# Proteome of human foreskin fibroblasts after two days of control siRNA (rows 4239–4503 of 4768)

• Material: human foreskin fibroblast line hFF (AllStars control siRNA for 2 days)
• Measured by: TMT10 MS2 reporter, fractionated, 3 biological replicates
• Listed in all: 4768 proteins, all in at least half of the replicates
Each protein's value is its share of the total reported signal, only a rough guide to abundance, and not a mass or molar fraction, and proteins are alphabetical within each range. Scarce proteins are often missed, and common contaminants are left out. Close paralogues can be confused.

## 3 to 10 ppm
symbol	accession	name
ABI2	Q9NYB9	Abl interactor 2
ADISSP	Q9GZN8	Adipose-secreted signaling protein
ADO	Q96SZ5	2-aminoethanethiol dioxygenase
AFG2B	Q9BVQ7	ATPase family gene 2 protein homolog B
AKAP17A	Q02040	A-kinase anchor protein 17A
ALDOB	P05062	Fructose-bisphosphate aldolase B
ALG11	Q2TAA5	GDP-Man:Man(3)GlcNAc(2)-PP-Dol alpha-1,2-mannosyltransferase
ALG13	Q9NP73	UDP-N-acetylglucosamine transferase subunit ALG13
ALG9	Q9H6U8	Alpha-1,2-mannosyltransferase ALG9
AMDHD2	Q9Y303	N-acetylglucosamine-6-phosphate deacetylase
AMIGO2	Q86SJ2	Amphoterin-induced protein 2
ANAPC5	Q9UJX4	Anaphase-promoting complex subunit 5
ARHGAP21	Q5T5U3	Rho GTPase-activating protein 21
ARHGAP5	Q13017	Rho GTPase-activating protein 5
ARK2N	Q96B23	Protein ARK2N
ARL14EP	Q8N8R7	ARL14 effector protein
ASPSCR1	Q9BZE9	Tether containing UBX domain for GLUT4
ATAD3B	Q5T9A4	ATPase family AAA domain-containing protein 3B
ATF2	P15336	Cyclic AMP-dependent transcription factor ATF-2
ATM	Q13315	Serine-protein kinase ATM
ATP8B1	O43520	Phospholipid-transporting ATPase IC
AVL9	Q8NBF6	Late secretory pathway protein AVL9 homolog
BAG1	Q99933	BAG family molecular chaperone regulator 1
BBX	Q8WY36	HMG box transcription factor BBX
BCAS3	Q9H6U6	BCAS3 microtubule associated cell migration factor
BCKDHA	P12694	2-oxoisovalerate dehydrogenase subunit alpha, mitochondrial
BIRC5	O15392	Baculoviral IAP repeat-containing protein 5
BRAT1	Q6PJG6	Integrator complex assembly factor BRAT1
BTAF1	O14981	TATA-binding protein-associated factor 172
C11orf54	Q9H0W9	Ester hydrolase C11orf54
C15orf40	Q8WUR7	UPF0235 protein C15orf40
CC2D1A	Q6P1N0	Coiled-coil and C2 domain-containing protein 1A
CDC20	Q12834	Cell division cycle protein 20 homolog
CDC34	P49427	Ubiquitin-conjugating enzyme E2 R1
CDK16	Q00536	Cyclin-dependent kinase 16
CDKAL1	Q5VV42	Threonylcarbamoyladenosine tRNA methylthiotransferase
CELF2	O95319	CUGBP Elav-like family member 2
CEP250	Q9BV73	Centrosome-associated protein CEP250
CERCAM	Q5T4B2	Inactive glycosyltransferase 25 family member 3
CETN2	P41208	Centrin-2
CHD2	O14647	Chromodomain-helicase-DNA-binding protein 2
CHML	P26374	Rab proteins geranylgeranyltransferase component A 2
CHUK	O15111	Inhibitor of nuclear factor kappa-B kinase subunit alpha
CMTM6	Q9NX76	CKLF-like MARVEL transmembrane domain-containing protein 6
CNPY4	Q8N129	Protein canopy homolog 4
COL15A1	P39059	Collagen alpha-1(XV) chain
COMMD5	Q9GZQ3	COMM domain-containing protein 5
CORO2B	Q9UQ03	Coronin-2B
CPTP	Q5TA50	Ceramide-1-phosphate transfer protein
CROT	Q9UKG9	Peroxisomal carnitine O-octanoyltransferase
CYB5A	P00167	Cytochrome b5
DAB2IP	Q5VWQ8	Disabled homolog 2-interacting protein
DCBLD2	Q96PD2	Discoidin, CUB and LCCL domain-containing protein 2
DCUN1D5	Q9BTE7	DCN1-like protein 5
DDX31	Q9H8H2	ATP-dependent DNA helicase DDX31
DDX51	Q8N8A6	ATP-dependent RNA helicase DDX51
DENND4C	Q5VZ89	DENN domain-containing protein 4C
DGLUCY	Q7Z3D6	D-glutamate cyclase, mitochondrial
DNAJB2	P25686	DnaJ homolog subfamily B member 2
DNAJC21	Q5F1R6	DnaJ homolog subfamily C member 21
DOCK1	Q14185	Dedicator of cytokinesis protein 1
DOCK11	Q5JSL3	Dedicator of cytokinesis protein 11
EIF1AD	Q8N9N8	Probable RNA-binding protein EIF1AD
ELOVL5	Q9NYP7	Very long chain fatty acid elongase 5
ERCC3	P19447	General transcription and DNA repair factor IIH helicase/translocase subunit XPB
ERMP1	Q7Z2K6	Endoplasmic reticulum metallopeptidase 1
EXTL2	Q9UBQ6	Exostosin-like 2
FADS3	Q9Y5Q0	Fatty acid desaturase 3
FAM20C	Q8IXL6	Extracellular serine/threonine protein kinase FAM20C
FAM210A	Q96ND0	Protein FAM210A
FBXL18	Q96ME1	F-box/LRR-repeat protein 18
FBXO30	Q8TB52	F-box only protein 30
FBXW8	Q8N3Y1	F-box/WD repeat-containing protein 8
FMN2	Q9NZ56	Formin-2
FMNL2	Q96PY5	Formin-like protein 2
FUCA1	P04066	Tissue alpha-L-fucosidase
GGCX	P38435	Vitamin K-dependent gamma-carboxylase
GGPS1	O95749	Geranylgeranyl pyrophosphate synthase
GGT7	Q9UJ14	Glutathione hydrolase 7
GID8	Q9NWU2	Glucose-induced degradation protein 8 homolog
GLMN	Q92990	Glomulin
GLMP	Q8WWB7	Glycosylated lysosomal membrane protein
GMEB1	Q9Y692	Glucocorticoid modulatory element-binding protein 1
GNB1L	Q9BYB4	Guanine nucleotide-binding protein subunit beta-like protein 1
GNL3L	Q9NVN8	Guanine nucleotide-binding protein-like 3-like protein
GNPDA2	Q8TDQ7	Glucosamine-6-phosphate deaminase 2
GOLPH3L	Q9H4A5	Golgi phosphoprotein 3-like
GPD1L	Q8N335	Glycerol-3-phosphate dehydrogenase 1-like protein
GSTM5	P46439	Glutathione S-transferase Mu 5
GTPBP10	A4D1E9	GTP-binding protein 10
GUF1	Q8N442	Translation factor GUF1, mitochondrial
HEATR5A	Q86XA9	HEAT repeat-containing protein 5A
HELZ	P42694	Probable helicase with zinc finger domain
HMCES	Q96FZ2	Abasic site processing protein HMCES
HTRA2	O43464	Serine protease HTRA2, mitochondrial
HYCC1	Q9BYI3	Hyccin
IBA57	Q5T440	Iron-sulfur cluster assembly factor IBA57, mitochondrial
IFT22	Q9H7X7	Intraflagellar transport protein 22 homolog
IGF1R	P08069	Insulin-like growth factor 1 receptor
IGFBP7	Q16270	Insulin-like growth factor-binding protein 7
INPP4B	O15327	Inositol polyphosphate 4-phosphatase type II
INTS1	Q8N201	Integrator complex subunit 1
INTS11	Q5TA45	Integrator complex subunit 11
IRF2BP2	Q7Z5L9	Interferon regulatory factor 2-binding protein 2
IRF9	Q00978	Interferon regulatory factor 9
IRS1	P35568	Insulin receptor substrate 1
ISG20L2	Q9H9L3	Interferon-stimulated 20 kDa exonuclease-like 2
ITM2B	Q9Y287	Integral membrane protein 2B
ITM2C	Q9NQX7	Integral membrane protein 2C
JCAD	Q9P266	Junctional cadherin 5-associated protein
KALRN	O60229	Kalirin
KANK1	Q14678	KN motif and ankyrin repeat domain-containing protein 1
KATNAL1/KATNA1	Q9BW62	Katanin p60 ATPase-containing subunit A-like 1
KCTD21	Q4G0X4	BTB/POZ domain-containing protein KCTD21
KCTD5	Q9NXV2	BTB/POZ domain-containing protein KCTD5
LONP2	Q86WA8	Lon protease homolog 2, peroxisomal
LRP2	P98164	Low-density lipoprotein receptor-related protein 2
LRRC8D	Q7L1W4	Volume-regulated anion channel subunit LRRC8D
LYRM7	Q5U5X0	Complex III assembly factor LYRM7
MAN1B1	Q9UKM7	Endoplasmic reticulum mannosyl-oligosaccharide 1,2-alpha-mannosidase
MAPK8	P45983	Mitogen-activated protein kinase 8
MCAT	Q8IVS2	Malonyl-CoA-acyl carrier protein transacylase, mitochondrial
MED1	Q15648	Mediator of RNA polymerase II transcription subunit 1
MED12	Q93074	Mediator of RNA polymerase II transcription subunit 12
MED12L	Q86YW9	Mediator of RNA polymerase II transcription subunit 12-like protein
MED15	Q96RN5	Mediator of RNA polymerase II transcription subunit 15
MED4	Q9NPJ6	Mediator of RNA polymerase II transcription subunit 4
MIER1	Q8N108	Mesoderm induction early response protein 1
MIOS	Q9NXC5	GATOR2 complex protein MIOS
MLLT1	Q03111	Protein ENL
MOB2	Q70IA6	MOB kinase activator 2
MRPL23	Q16540	Large ribosomal subunit protein uL23m
MRPL27	Q9P0M9	Large ribosomal subunit protein bL27m
MRPS10	P82664	Small ribosomal subunit protein uS10m
MRPS2	Q9Y399	Small ribosomal subunit protein uS2m
MRPS21	P82921	Small ribosomal subunit protein bS21m
MRPS26	Q9BYN8	Small ribosomal subunit protein mS26
MSRB3	Q8IXL7	Methionine-R-sulfoxide reductase B3
MTMR1	Q13613	Phosphatidylinositol-3-phosphate phosphatase MTMR1
MX1	P20591	Interferon-induced GTP-binding protein Mx1
MYEF2	Q9P2K5	Myelin expression factor 2
NAA20	P61599	N-alpha-acetyltransferase 20
NAA30	Q147X3	N-alpha-acetyltransferase 30
NADK2	Q4G0N4	NAD kinase 2, mitochondrial
NAT14	Q8WUY8	Probable N-acetyltransferase 14
NAXD	Q8IW45	ATP-dependent (S)-NAD(P)H-hydrate dehydratase
NCK2	O43639	Cytoplasmic protein NCK2
NCOR2	Q9Y618	Nuclear receptor corepressor 2
NENF	Q9UMX5	Neudesin
NFATC2IP	Q8NCF5	NFATC2-interacting protein
NFIX	Q14938	Nuclear factor 1 X-type
NIPSNAP1	Q9BPW8	Protein NipSnap homolog 1
NKRF	O15226	NF-kappa-B-repressing factor
NLE1	Q9NVX2	Notchless protein homolog 1
NMNAT1	Q9HAN9	Nicotinamide/nicotinic acid mononucleotide adenylyltransferase 1
NOC4L	Q9BVI4	Nucleolar complex protein 4 homolog
NOP10	Q9NPE3	H/ACA ribonucleoprotein complex subunit 3
NOP53	Q9NZM5	Ribosome biogenesis protein NOP53
NPM3	O75607	Nucleoplasmin-3
NUDT12	Q9BQG2	NAD-capped RNA hydrolase NUDT12
OAS3	Q9Y6K5	2'-5'-oligoadenylate synthase 3
ORMDL1/ORMDL2/ORMDL3	Q9P0S3	ORM1-like protein 1
OSMR	Q99650	Oncostatin-M-specific receptor subunit beta
OTUD4	Q01804	OTU domain-containing protein 4
OTUD7B	Q6GQQ9	OTU domain-containing protein 7B
OXR1	Q8N573	Oxidation resistance protein 1
PAAF1	Q9BRP4	Proteasomal ATPase-associated factor 1
PDCD2	Q16342	Programmed cell death protein 2
PDZD8	Q8NEN9	PDZ domain-containing protein 8
PDZRN3	Q9UPQ7	E3 ubiquitin-protein ligase PDZRN3
PHAF1	Q9BSU1	Phagosome assembly factor 1
PHF14	O94880	PHD finger protein 14
PLEKHM2	Q8IWE5	Pleckstrin homology domain-containing family M member 2
PNPO	Q9NVS9	Pyridoxine-5'-phosphate oxidase
POLD2	P49005	DNA polymerase delta subunit 2
POLR1C	O15160	DNA-directed RNA polymerases I and III subunit RPAC1
POLR2G	P62487	DNA-directed RNA polymerase II subunit RPB7
POLR3C	Q9BUI4	DNA-directed RNA polymerase III subunit RPC3
POLR3D	P05423	DNA-directed RNA polymerase III subunit RPC4
PPP4R3B	Q5MIZ7	Serine/threonine-protein phosphatase 4 regulatory subunit 3B
PRPF39	Q86UA1	Pre-mRNA-processing factor 39
PSMB10	P40306	Proteasome subunit beta type-10
PTAR1	Q7Z6K3	Protein prenyltransferase alpha subunit repeat-containing protein 1
PTPRA	P18433	Receptor-type tyrosine-protein phosphatase alpha
PTPRF	P10586	Receptor-type tyrosine-protein phosphatase F
RAB3IL1	Q8TBN0	Guanine nucleotide exchange factor for Rab-3A
RABEPK	Q7Z6M1	Rab9 effector protein with kelch motifs
RABIF	P47224	Guanine nucleotide exchange factor MSS4
RARS2	Q5T160	Probable arginine--tRNA ligase, mitochondrial
RBBP6	Q7Z6E9	E3 ubiquitin-protein ligase RBBP6
RBM7	Q9Y580	RNA-binding protein 7
RCAN1/RCAN3	P53805	Calcipressin-1
RCC1L	Q96I51	RCC1-like G exchanging factor-like protein
RFX1	P22670	MHC class II regulatory factor RFX1
RHPN2	Q8IUC4	Rhophilin-2
RICTOR	Q6R327	Rapamycin-insensitive companion of mTOR
RILPL1	Q5EBL4	RILP-like protein 1
RIOK1	Q9BRS2	Serine/threonine-protein kinase RIO1
RNF14	Q9UBS8	E3 ubiquitin-protein ligase RNF14
RNF25	Q96BH1	E3 ubiquitin-protein ligase RNF25
RPL22L1	Q6P5R6	Ribosomal protein eL22-like
RPS19BP1	Q86WX3	Active regulator of SIRT1
RPTOR	Q8N122	Regulatory-associated protein of mTOR
RTN2	O75298	Reticulon-2
RUSF1	Q96GQ5	RUS family member 1
SARAF	Q96BY9	Store-operated calcium entry-associated regulatory factor
SBF1	O95248	Myotubularin-related protein 5
SDC2	P34741	Syndecan-2
SDHC	Q99643	Succinate dehydrogenase cytochrome b560 subunit, mitochondrial
SENP3	Q9H4L4	Sentrin-specific protease 3
SLC12A2	P55011	Solute carrier family 12 member 2
SLC1A4	P43007	Neutral amino acid transporter A
SLC25A16	P16260	Solute carrier family 25 member 16
SLC27A1	Q6PCB7	Long-chain fatty acid transport protein 1
SLMAP	Q14BN4	Sarcolemmal membrane-associated protein
SMARCA2	P51531	SWI/SNF-related matrix-associated actin-dependent regulator of chromatin subfamily A member 2
SMC5	Q8IY18	Structural maintenance of chromosomes protein 5
SMG1	Q96Q15	Serine/threonine-protein kinase SMG1
SMIM12	Q96EX1	Small integral membrane protein 12
SMN1	Q16637	Survival motor neuron protein
SNX33	Q8WV41	Sorting nexin-33
SOS1	Q07889	Son of sevenless homolog 1
SPIN1	Q9Y657	Spindlin-1
SSH3	Q8TE77	Protein phosphatase Slingshot homolog 3
ST6GAL1	P15907	Beta-galactoside alpha-2,6-sialyltransferase 1
STON1	Q9Y6Q2	Stonin-1
STX10	O60499	Syntaxin-10
SUMF1	Q8NBK3	Formylglycine-generating enzyme
SUOX	P51687	Sulfite oxidase, mitochondrial
SUPT4H1	P63272	Transcription elongation factor SPT4
SVBP	Q8N300	Small vasohibin-binding protein
SYNM	O15061	Synemin
SZRD1	Q7Z422	SUZ RNA-binding domain-containing
TACC2	O95359	Transforming acidic coiled-coil-containing protein 2
TAF10	Q12962	Transcription initiation factor TFIID subunit 10
TASOR2	Q5VWN6	Protein TASOR 2
TBC1D10A	Q9BXI6	TBC1 domain family member 10A
TBC1D8B	Q0IIM8	TBC1 domain family member 8B
TERF2IP	Q9NYB0	Telomeric repeat-binding factor 2-interacting protein 1
THNSL1	Q8IYQ7	Threonine synthase-like 1
TIMM23/TIMM23B	O14925	Mitochondrial import inner membrane translocase subunit Tim23
TMEM200A	Q86VY9	Transmembrane protein 200A
TMEM245	Q9H330	Transmembrane protein 245
TMT1A	Q9H8H3	Thiol S-methyltransferase TMT1A
TMX4	Q9H1E5	Thioredoxin-related transmembrane protein 4
TOE1	Q96GM8	Target of EGR1 protein 1
TOMM6	Q96B49	Mitochondrial import receptor subunit TOM6 homolog
TP53BP2	Q13625	Apoptosis-stimulating of p53 protein 2
TPRKB	Q9Y3C4	EKC/KEOPS complex subunit TPRKB
TRAPPC1	Q9Y5R8	Trafficking protein particle complex subunit 1
TREX1	Q9NSU2	Three-prime repair exonuclease 1
TRIM26	Q12899	Tripartite motif-containing protein 26
TRIM5	Q9C035	Tripartite motif-containing protein 5
TRMT5	Q32P41	tRNA (guanine(37)-N(1))-methyltransferase
TSR3	Q9UJK0	18S rRNA aminocarboxypropyltransferase
TXNL4B	Q9NX01	Thioredoxin-like protein 4B
UBE3B	Q7Z3V4	Ubiquitin-protein ligase E3B
UEVLD	Q8IX04	Ubiquitin-conjugating enzyme E2 variant 3
URGCP	Q8TCY9	Up-regulator of cell proliferation
VMP1	Q96GC9	Vacuole membrane protein 1
WBP4	O75554	WW domain-binding protein 4
WDR47	O94967	WD repeat-containing protein 47
WDR55	Q9H6Y2	WD repeat-containing protein 55
YTHDC2	Q9H6S0	3'-5' RNA helicase YTHDC2
ZNF800	Q2TB10	Zinc finger protein 800